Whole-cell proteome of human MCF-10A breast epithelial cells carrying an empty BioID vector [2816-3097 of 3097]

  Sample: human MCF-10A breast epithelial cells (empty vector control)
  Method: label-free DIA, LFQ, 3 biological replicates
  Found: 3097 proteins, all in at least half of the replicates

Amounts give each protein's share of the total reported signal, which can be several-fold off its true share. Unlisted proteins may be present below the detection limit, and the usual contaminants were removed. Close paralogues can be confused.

  COBLL1 (Cordon-bleu protein-like 1); 10 ppm
  YY1/YY2 (Transcriptional repressor protein YY1); 10 ppm
  CASP8 (Caspase-8); 10 ppm
  MPG (DNA-3-methyladenine glycosylase); 10 ppm
  ADA (Adenosine deaminase); 10 ppm
  BCKDHB (2-oxoisovalerate dehydrogenase subunit beta, mitochondrial); 10 ppm
  MTPAP (Poly(A) RNA polymerase, mitochondrial); 10 ppm, detected in 2 of 3
  TMTC3 (Protein O-mannosyl-transferase TMTC3); 10 ppm, detected in 2 of 3
  ZNF428 (Zinc finger protein 428); 10 ppm
  RPAP1 (RNA polymerase II-associated protein 1); 10 ppm
  SORBS3 (Vinexin); 10 ppm
  AAMP (Angio-associated migratory cell protein); 10 ppm
  RBMS1 (RNA-binding motif, single-stranded-interacting protein 1); 9.9 ppm, detected in 2 of 3
  TPX2 (Targeting protein for Xklp2); 9.8 ppm, detected in 2 of 3
  GTF2E2 (Transcription initiation factor IIE subunit beta); 9.7 ppm
  SELENOH (Selenoprotein H); 9.7 ppm
  SLPI (Antileukoproteinase); 9.7 ppm
  MORF4L2 (Mortality factor 4-like protein 2); 9.7 ppm
  TBK1 (Serine/threonine-protein kinase TBK1); 9.7 ppm
  EDC3 (Enhancer of mRNA-decapping protein 3); 9.6 ppm, detected in 2 of 3
  CAP2 (Adenylyl cyclase-associated protein 2); 9.6 ppm, detected in 2 of 3
  CNOT11 (CCR4-NOT transcription complex subunit 11); 9.6 ppm
  RDH14 (Retinol dehydrogenase 14); 9.5 ppm
  NCDN (Neurochondrin); 9.5 ppm
  SPG11 (Spatacsin); 9.5 ppm
  MT-ND5 (NADH-ubiquinone oxidoreductase chain 5); 9.5 ppm
  SUN1 (SUN domain-containing protein 1); 9.5 ppm, detected in 2 of 3
  VPS13C (Intermembrane lipid transfer protein VPS13C); 9.5 ppm, detected in 2 of 3
  NT5C3A (Cytosolic 5'-nucleotidase 3A); 9.4 ppm
  ERGIC3 (Endoplasmic reticulum-Golgi intermediate compartment protein 3); 9.4 ppm, detected in 2 of 3
  AAMDC (Mth938 domain-containing protein); 9.3 ppm
  CNOT9 (CCR4-NOT transcription complex subunit 9); 9.3 ppm
  LNPK (Endoplasmic reticulum junction formation protein lunapark); 9.3 ppm, detected in 2 of 3
  RABL6 (Rab-like protein 6); 9.3 ppm, detected in 2 of 3
  TNFAIP8 (Tumor necrosis factor alpha-induced protein 8); 9.3 ppm, detected in 2 of 3
  CGGBP1 (CGG triplet repeat-binding protein 1); 9.2 ppm, detected in 2 of 3
  BLOC1S2 (Biogenesis of lysosome-related organelles complex 1 subunit 2); 9.2 ppm
  PCYT1A/PCYT1B (Choline-phosphate cytidylyltransferase A); 9.2 ppm, detected in 2 of 3
  POGLUT1 (Protein O-glucosyltransferase 1); 9.1 ppm
  NFKB2 (Nuclear factor NF-kappa-B p100 subunit); 9.1 ppm, detected in 2 of 3
  DIMT1 (Dimethyladenosine transferase); 9.1 ppm, detected in 2 of 3
  RSRC2 (Arginine/serine-rich coiled-coil protein 2); 9.1 ppm
  UBR5 (E3 ubiquitin-protein ligase UBR5); 9.1 ppm
  IFI30 (Gamma-interferon-inducible lysosomal thiol reductase); 9.1 ppm
  IFI35 (Interferon-induced 35 kDa protein); 9.1 ppm
  REPS1 (RalBP1-associated Eps domain-containing protein 1); 9 ppm, detected in 2 of 3
  KIAA1671 (Uncharacterized protein KIAA1671); 8.9 ppm
  VIRMA (Protein virilizer homolog); 8.9 ppm
  PRORP (Mitochondrial ribonuclease P catalytic subunit); 8.8 ppm
  MRPL52 (Large ribosomal subunit protein mL52); 8.8 ppm, detected in 2 of 3
  RFC1 (Replication factor C subunit 1); 8.8 ppm, detected in 2 of 3
  BABAM2 (BRISC and BRCA1-A complex member 2); 8.8 ppm
  NCK1 (SH2/SH3 adapter protein NCK1); 8.8 ppm, detected in 2 of 3
  ARFGEF1 (Brefeldin A-inhibited guanine nucleotide-exchange protein 1); 8.8 ppm
  POLR1E (DNA-directed RNA polymerase I subunit RPA49); 8.8 ppm
  KIFBP (KIF-binding protein); 8.8 ppm
  SP100 (Nuclear autoantigen Sp-100); 8.8 ppm, detected in 2 of 3
  PROCR (Endothelial protein C receptor); 8.7 ppm, detected in 2 of 3
  SLC27A4 (Long-chain fatty acid transport protein 4); 8.7 ppm, detected in 2 of 3
  JMJD6 (Bifunctional arginine demethylase and lysyl-hydroxylase JMJD6); 8.7 ppm
  RAB3D (Ras-related protein Rab-3D); 8.7 ppm, detected in 2 of 3
  AKT1S1 (Proline-rich AKT1 substrate 1); 8.6 ppm
  SLC1A3 (Excitatory amino acid transporter 1); 8.6 ppm, detected in 2 of 3
  COIL (Coilin); 8.6 ppm
  MZT2B/MZT2A (Mitotic-spindle organizing protein 2B); 8.6 ppm
  ALG8 (Dolichyl pyrophosphate Glc1Man9GlcNAc2 alpha-1,3-glucosyltransferase); 8.6 ppm
  SOAT1 (Sterol O-acyltransferase 1); 8.6 ppm, detected in 2 of 3
  KNOP1 (Lysine-rich nucleolar protein 1); 8.5 ppm, detected in 2 of 3
  ASDURF (ASNSD1 upstream open reading frame protein); 8.5 ppm
  RNF213 (E3 ubiquitin-protein ligase RNF213); 8.5 ppm
  VAMP7 (Vesicle-associated membrane protein 7); 8.5 ppm
  EXOSC9 (Exosome complex component RRP45); 8.4 ppm, detected in 2 of 3
  TAP2 (Antigen peptide transporter 2); 8.4 ppm
  PLEKHA6 (Pleckstrin homology domain-containing family A member 6); 8.4 ppm, detected in 2 of 3
  BIN1 (Myc box-dependent-interacting protein 1); 8.4 ppm, detected in 2 of 3
  ZNF622 (Cytoplasmic 60S subunit biogenesis factor ZNF622); 8.4 ppm, detected in 2 of 3
  NXN (Nucleoredoxin); 8.4 ppm, detected in 2 of 3
  CKS1B (Cyclin-dependent kinases regulatory subunit 1); 8.4 ppm, detected in 2 of 3
  MBD2 (Methyl-CpG-binding domain protein 2); 8.3 ppm, detected in 2 of 3
  AGRN (Agrin); 8.3 ppm, detected in 2 of 3
  RIMOC1 (RAB7A-interacting MON1-CCZ1 complex subunit 1); 8.3 ppm, detected in 2 of 3
  PPFIA1 (Liprin-alpha-1); 8.3 ppm
  WDR33 (pre-mRNA 3' end processing protein WDR33); 8.2 ppm
  TBC1D5 (TBC1 domain family member 5); 8.2 ppm, detected in 2 of 3
  SMN1 (Survival motor neuron protein); 8.1 ppm
  CKB (Creatine kinase B-type); 8.1 ppm
  ELMO3 (Engulfment and cell motility protein 3); 8.1 ppm, detected in 2 of 3
  TMEM30A (Cell cycle control protein 50A); 8.1 ppm
  PBRM1 (Protein polybromo-1); 8.1 ppm, detected in 2 of 3
  AAR2 (Protein AAR2 homolog); 8.1 ppm, detected in 2 of 3
  SF3B4 (Splicing factor 3B subunit 4); 8.1 ppm
  RABL3 (Rab-like protein 3); 8 ppm, detected in 2 of 3
  GATAD2A (Transcriptional repressor p66-alpha); 8 ppm, detected in 2 of 3
  GMPPA (Mannose-1-phosphate guanylyltransferase regulatory subunit alpha); 8 ppm, detected in 2 of 3
  NAA30 (N-alpha-acetyltransferase 30); 8 ppm
  PIGS (GPI-anchor transamidase component PIGS); 8 ppm
  IFNGR1 (Interferon gamma receptor 1); 8 ppm, detected in 2 of 3
  PDCD2L (Programmed cell death protein 2-like); 7.9 ppm
  ITSN1 (Intersectin-1); 7.9 ppm, detected in 2 of 3
  XRCC4 (DNA repair protein XRCC4); 7.9 ppm, detected in 2 of 3
  PEX5 (Peroxisomal targeting signal 1 receptor); 7.9 ppm, detected in 2 of 3
  DCTN3 (Dynactin subunit 3); 7.9 ppm, detected in 2 of 3
  RTF2 (Replication termination factor 2); 7.9 ppm
  CDC42EP4 (Cdc42 effector protein 4); 7.9 ppm, detected in 2 of 3
  H1-0 (Histone H1.0); 7.8 ppm
  RNMT (mRNA cap guanine-N(7) methyltransferase); 7.8 ppm, detected in 2 of 3
  OSBPL5 (Oxysterol-binding protein-related protein 5); 7.8 ppm, detected in 2 of 3
  SOWAHC (Ankyrin repeat domain-containing protein SOWAHC); 7.7 ppm
  LIG1 (DNA ligase 1); 7.7 ppm, detected in 2 of 3
  NDUFAF3 (NADH dehydrogenase [ubiquinone] 1 alpha subcomplex assembly factor 3); 7.7 ppm, detected in 2 of 3
  DERL1 (Derlin-1); 7.6 ppm, detected in 2 of 3
  RIOX2 (Ribosomal oxygenase 2); 7.6 ppm
  CETN2 (Centrin-2); 7.6 ppm, detected in 2 of 3
  UBE3C (Ubiquitin-protein ligase E3C); 7.5 ppm
  KIF2C (Kinesin-like protein KIF2C); 7.5 ppm, detected in 2 of 3
  NBN (Nibrin); 7.5 ppm
  TBC1D15 (TBC1 domain family member 15); 7.5 ppm, detected in 2 of 3
  GET4 (Golgi to ER traffic protein 4 homolog); 7.5 ppm, detected in 2 of 3
  MAP2K4 (Dual specificity mitogen-activated protein kinase kinase 4); 7.5 ppm
  FNTB (Protein farnesyltransferase subunit beta); 7.4 ppm, detected in 2 of 3
  RBBP5 (Retinoblastoma-binding protein 5); 7.3 ppm, detected in 2 of 3
  NUDCD3 (NudC domain-containing protein 3); 7.3 ppm, detected in 2 of 3
  VAV2 (Guanine nucleotide exchange factor VAV2); 7.3 ppm
  PRKACA (cAMP-dependent protein kinase catalytic subunit alpha); 7.3 ppm, detected in 2 of 3
  ANKRD28 (Serine/threonine-protein phosphatase 6 regulatory ankyrin repeat subunit A); 7.2 ppm, detected in 2 of 3
  SLC27A2 (Long-chain fatty acid transport protein 2); 7.2 ppm
  STAT6 (Signal transducer and activator of transcription 6); 7.2 ppm, detected in 2 of 3
  GABARAPL2/GABARAPL1/GABARAP (Gamma-aminobutyric acid receptor-associated protein-like 2); 7.1 ppm, detected in 2 of 3
  TERF2 (Telomeric repeat-binding factor 2); 7.1 ppm, detected in 2 of 3
  VAC14 (Protein VAC14 homolog); 7.1 ppm, detected in 2 of 3
  ZC3H7B (Zinc finger CCCH domain-containing protein 7B); 7.1 ppm, detected in 2 of 3
  NLE1 (Notchless protein homolog 1); 7 ppm, detected in 2 of 3
  SMARCD2 (SWI/SNF-related matrix-associated actin-dependent regulator of chromatin subfamily D member 2); 7 ppm, detected in 2 of 3
  NELFA (Negative elongation factor A); 7 ppm, detected in 2 of 3
  TRIM16 (Tripartite motif-containing protein 16); 6.9 ppm, detected in 2 of 3
  TEX264 (Testis-expressed protein 264); 6.9 ppm, detected in 2 of 3
  TBC1D10B (TBC1 domain family member 10B); 6.9 ppm
  USP48 (Ubiquitin carboxyl-terminal hydrolase 48); 6.9 ppm
  HOOK1 (Protein Hook homolog 1); 6.9 ppm, detected in 2 of 3
  NIPBL (Nipped-B-like protein); 6.8 ppm, detected in 2 of 3
  POLR2J3/POLR2J2/POLR2J (DNA-directed RNA polymerase II subunit RPB11-b2); 6.8 ppm, detected in 2 of 3
  GOLGA2 (Golgin subfamily A member 2); 6.8 ppm
  MFN2 (Mitofusin-2); 6.8 ppm, detected in 2 of 3
  CBR3 (Carbonyl reductase [NADPH] 3); 6.8 ppm, detected in 2 of 3
  ANKRD17 (Ankyrin repeat domain-containing protein 17); 6.8 ppm, detected in 2 of 3
  SMPD4 (Sphingomyelin phosphodiesterase 4); 6.8 ppm, detected in 2 of 3
  TUBGCP3 (Gamma-tubulin complex component 3); 6.7 ppm, detected in 2 of 3
  GCAT (2-amino-3-ketobutyrate coenzyme A ligase, mitochondrial); 6.7 ppm
  LYN (Tyrosine-protein kinase Lyn); 6.7 ppm, detected in 2 of 3
  MTA1 (Metastasis-associated protein MTA1); 6.7 ppm, detected in 2 of 3
  GEMIN2 (Gem-associated protein 2); 6.6 ppm, detected in 2 of 3
  MECR (Enoyl-[acyl-carrier-protein] reductase, mitochondrial); 6.6 ppm, detected in 2 of 3
  VSNL1 (Visinin-like protein 1); 6.6 ppm, detected in 2 of 3
  PPFIBP1 (Liprin-beta-1); 6.6 ppm
  TNFRSF10B (Tumor necrosis factor receptor superfamily member 10B); 6.5 ppm
  MALSU1 (Mitochondrial assembly of ribosomal large subunit protein 1); 6.4 ppm, detected in 2 of 3
  UBE2G1 (Ubiquitin-conjugating enzyme E2 G1); 6.4 ppm, detected in 2 of 3
  GNAI1 (Guanine nucleotide-binding protein G(i) subunit alpha-1); 6.4 ppm, detected in 2 of 3
  GNA13 (Guanine nucleotide-binding protein subunit alpha-13); 6.4 ppm, detected in 2 of 3
  HEXA (Beta-hexosaminidase subunit alpha); 6.3 ppm, detected in 2 of 3
  ASH2L (Set1/Ash2 histone methyltransferase complex subunit ASH2); 6.3 ppm
  LSG1 (Large subunit GTPase 1 homolog); 6.3 ppm, detected in 2 of 3
  RELCH (RAB11-binding protein RELCH); 6.2 ppm
  ZFPL1 (Zinc finger protein-like 1); 6.2 ppm, detected in 2 of 3
  IGF2BP1 (Insulin-like growth factor 2 mRNA-binding protein 1); 6.2 ppm, detected in 2 of 3
  PIK3R4 (Phosphoinositide 3-kinase regulatory subunit 4); 6.2 ppm, detected in 2 of 3
  NOL3 (Nucleolar protein 3); 6.2 ppm, detected in 2 of 3
  STK10 (Serine/threonine-protein kinase 10); 6.2 ppm, detected in 2 of 3
  ASMTL (Probable bifunctional dTTP/UTP pyrophosphatase/methyltransferase protein); 6.1 ppm, detected in 2 of 3
  FADS2 (Acyl-CoA 6-desaturase); 6.1 ppm
  ARFIP2 (Arfaptin-2); 6.1 ppm
  ARIH2 (E3 ubiquitin-protein ligase ARIH2); 6.1 ppm
  SPG21 (Maspardin); 6 ppm
  OTUD6B (Deubiquitinase OTUD6B); 6 ppm, detected in 2 of 3
  TXNDC9 (Thioredoxin domain-containing protein 9); 5.9 ppm, detected in 2 of 3
  KLC4 (Kinesin light chain 4); 5.9 ppm, detected in 2 of 3
  LRRC57 (Leucine-rich repeat-containing protein 57); 5.9 ppm, detected in 2 of 3
  SURF6 (Surfeit locus protein 6); 5.8 ppm, detected in 2 of 3
  BCAP29 (B-cell receptor-associated protein 29); 5.8 ppm, detected in 2 of 3
  RPL26L1 (Ribosomal protein uL24-like); 5.8 ppm, detected in 2 of 3
  MACROH2A2 (Core histone macro-H2A.2); 5.8 ppm, detected in 2 of 3
  SCOC (Short coiled-coil protein); 5.8 ppm, detected in 2 of 3
  SLC26A2 (Sulfate transporter); 5.8 ppm, detected in 2 of 3
  GOLPH3 (Golgi phosphoprotein 3); 5.8 ppm
  ATE1 (Arginyl-tRNA--protein transferase 1); 5.8 ppm, detected in 2 of 3
  DDB2 (DNA damage-binding protein 2); 5.7 ppm, detected in 2 of 3
  FKBP15 (FK506-binding protein 15); 5.7 ppm, detected in 2 of 3
  PIK3C3 (Phosphatidylinositol 3-kinase catalytic subunit type 3); 5.6 ppm, detected in 2 of 3
  COPS9 (COP9 signalosome complex subunit 9); 5.6 ppm
  SPC25 (Kinetochore protein Spc25); 5.6 ppm, detected in 2 of 3
  AKT1 (RAC-alpha serine/threonine-protein kinase); 5.6 ppm
  ITM2B (Integral membrane protein 2B); 5.6 ppm, detected in 2 of 3
  MPI (Mannose-6-phosphate isomerase); 5.5 ppm, detected in 2 of 3
  HMGN1 (Non-histone chromosomal protein HMG-14); 5.5 ppm, detected in 2 of 3
  VPS25 (Vacuolar protein-sorting-associated protein 25); 5.5 ppm, detected in 2 of 3
  RDH13 (Retinol dehydrogenase 13); 5.5 ppm
  TNS3 (Tensin-3); 5.4 ppm
  OTULIN (Ubiquitin thioesterase otulin); 5.4 ppm, detected in 2 of 3
  ELOA (Elongin-A); 5.4 ppm, detected in 2 of 3
  PPHLN1 (Periphilin-1); 5.4 ppm, detected in 2 of 3
  OSBPL9 (Oxysterol-binding protein-related protein 9); 5.3 ppm
  NUB1 (NEDD8 ultimate buster 1); 5.3 ppm, detected in 2 of 3
  PARD3 (Partitioning defective 3 homolog); 5.3 ppm, detected in 2 of 3
  PPP2R5C (Serine/threonine-protein phosphatase 2A 56 kDa regulatory subunit gamma isoform); 5.2 ppm, detected in 2 of 3
  DPH5 (Diphthine methyl ester synthase); 5.2 ppm, detected in 2 of 3
  NUMB (Protein numb homolog); 5.2 ppm, detected in 2 of 3
  RTL8C (Retrotransposon Gag-like protein 8C); 5.1 ppm, detected in 2 of 3
  TPBG (Trophoblast glycoprotein); 5.1 ppm, detected in 2 of 3
  SAAL1 (Protein SAAL1); 5.1 ppm
  GFM2 (Ribosome-releasing factor 2, mitochondrial); 5.1 ppm, detected in 2 of 3
  NBAS (NBAS subunit of NRZ tethering complex); 5.1 ppm, detected in 2 of 3
  ZBTB7B (Zinc finger and BTB domain-containing protein 7B); 5 ppm
  MSH3 (DNA mismatch repair protein Msh3); 5 ppm
  HOOK3 (Protein Hook homolog 3); 5 ppm, detected in 2 of 3
  GALK2 (N-acetylgalactosamine kinase); 5 ppm, detected in 2 of 3
  MAD1L1 (Mitotic spindle assembly checkpoint protein MAD1); 4.9 ppm, detected in 2 of 3
  GOLGA5 (Golgin subfamily A member 5); 4.9 ppm
  RAPH1 (Ras-associated and pleckstrin homology domains-containing protein 1); 4.9 ppm, detected in 2 of 3
  FOSL2 (Fos-related antigen 2); 4.8 ppm, detected in 2 of 3
  GOLGA4 (Golgin subfamily A member 4); 4.8 ppm, detected in 2 of 3
  POLE4 (DNA polymerase epsilon subunit 4); 4.7 ppm, detected in 2 of 3
  RSF1 (Remodeling and spacing factor 1); 4.7 ppm, detected in 2 of 3
  USP8 (Ubiquitin carboxyl-terminal hydrolase 8); 4.7 ppm, detected in 2 of 3
  BLOC1S1 (Biogenesis of lysosome-related organelles complex 1 subunit 1); 4.7 ppm
  SPIN1/SPIN3 (Spindlin-1); 4.6 ppm, detected in 2 of 3
  HOOK2 (Protein Hook homolog 2); 4.6 ppm
  GNE (Bifunctional UDP-N-acetylglucosamine 2-epimerase/N-acetylmannosamine kinase); 4.6 ppm, detected in 2 of 3
  FBXO7 (F-box only protein 7); 4.5 ppm
  DDX49 (Probable ATP-dependent RNA helicase DDX49); 4.5 ppm
  ZNF512 (Zinc finger protein 512); 4.5 ppm, detected in 2 of 3
  AASS (Alpha-aminoadipic semialdehyde synthase, mitochondrial); 4.5 ppm, detected in 2 of 3
  ZMYM4 (Zinc finger MYM-type protein 4); 4.4 ppm
  BCR (Breakpoint cluster region protein); 4.4 ppm, detected in 2 of 3
  MLLT11 (Protein AF1q); 4.4 ppm, detected in 2 of 3
  DIDO1 (Death-inducer obliterator 1); 4.3 ppm, detected in 2 of 3
  CHMP7 (Charged multivesicular body protein 7); 4.3 ppm, detected in 2 of 3
  ATF7 (Cyclic AMP-dependent transcription factor ATF-7); 4.3 ppm, detected in 2 of 3
  LRRC1 (Leucine-rich repeat-containing protein 1); 4.2 ppm, detected in 2 of 3
  DPP9 (Dipeptidyl peptidase 9); 4.2 ppm, detected in 2 of 3
  STX8 (Syntaxin-8); 4.2 ppm, detected in 2 of 3
  LPGAT1 (Acyl-CoA:lysophosphatidylglycerol acyltransferase 1); 4.2 ppm, detected in 2 of 3
  ADO (2-aminoethanethiol dioxygenase); 4.1 ppm, detected in 2 of 3
  CEP41 (Centrosomal protein of 41 kDa); 4 ppm
  AK6 (Adenylate kinase isoenzyme 6); 4 ppm, detected in 2 of 3
  FAM107B (Protein FAM107B); 3.9 ppm, detected in 2 of 3
  GTF2E1 (General transcription factor IIE subunit 1); 3.9 ppm, detected in 2 of 3
  EXOC2 (Exocyst complex component 2); 3.9 ppm, detected in 2 of 3
  MAZ (Myc-associated zinc finger protein); 3.8 ppm, detected in 2 of 3
  SDCBP2 (Syntenin-2); 3.8 ppm
  ALAD (Delta-aminolevulinic acid dehydratase); 3.7 ppm, detected in 2 of 3
  OXR1 (Oxidation resistance protein 1); 3.7 ppm, detected in 2 of 3
  SNUPN (Snurportin-1); 3.7 ppm
  UQCC6 (Ubiquinol-cytochrome c reductase complex assembly factor 6); 3.7 ppm, detected in 2 of 3
  DAXX (Death domain-associated protein 6); 3.6 ppm, detected in 2 of 3
  DNAAF10 (Dynein axonemal assembly factor 10); 3.5 ppm
  AFG2B (ATPase family gene 2 protein homolog B); 3.5 ppm, detected in 2 of 3
  TSPYL1 (Testis-specific Y-encoded-like protein 1); 3.4 ppm, detected in 2 of 3
  PTPN23 (Tyrosine-protein phosphatase non-receptor type 23); 3.3 ppm, detected in 2 of 3
  PALS1 (Protein PALS1); 3.3 ppm
  MDC1 (Mediator of DNA damage checkpoint protein 1); 3.3 ppm, detected in 2 of 3
  TFCP2 (Alpha-globin transcription factor CP2); 3.3 ppm, detected in 2 of 3
  MTX3 (Metaxin-3); 3.2 ppm, detected in 2 of 3
  TNC (Tenascin); 3.2 ppm, detected in 2 of 3
  BCOR (BCL-6 corepressor); 3.1 ppm, detected in 2 of 3
  MET (Hepatocyte growth factor receptor); 3 ppm, detected in 2 of 3
  SPAG1 (Sperm-associated antigen 1); 2.9 ppm, detected in 2 of 3
  COG5 (Conserved oligomeric Golgi complex subunit 5); 2.8 ppm, detected in 2 of 3
  PAK1 (Serine/threonine-protein kinase PAK 1); 2.8 ppm, detected in 2 of 3
  MAX (Protein max); 2.8 ppm, detected in 2 of 3
  STX10 (Syntaxin-10); 2.7 ppm, detected in 2 of 3
  EOGT (EGF domain-specific O-linked N-acetylglucosamine transferase); 2.6 ppm, detected in 2 of 3
  WDR6 (tRNA (34-2'-O)-methyltransferase regulator WDR6); 2.4 ppm, detected in 2 of 3
  TCEAL4 (Transcription elongation factor A protein-like 4); 2.4 ppm, detected in 2 of 3
  MRGBP (MRG/MORF4L-binding protein); 2.4 ppm, detected in 2 of 3
  RB1 (Retinoblastoma-associated protein); 2.2 ppm, detected in 2 of 3
  ARFGAP3 (ADP-ribosylation factor GTPase-activating protein 3); 2.2 ppm, detected in 2 of 3
  VPS33A (Vacuolar protein sorting-associated protein 33A); 2.1 ppm, detected in 2 of 3
  OSBPL10 (Oxysterol-binding protein-related protein 10); 1.3 ppm, detected in 2 of 3
  ALG1 (Chitobiosyldiphosphodolichol beta-mannosyltransferase); 1.2 ppm
  INTS14 (Integrator complex subunit 14); 1.2 ppm, detected in 2 of 3
  MINPP1 (Multiple inositol polyphosphate phosphatase 1); 1 ppm, detected in 2 of 3
  ESF1 (ESF1 homolog); 0.59 ppm, detected in 2 of 3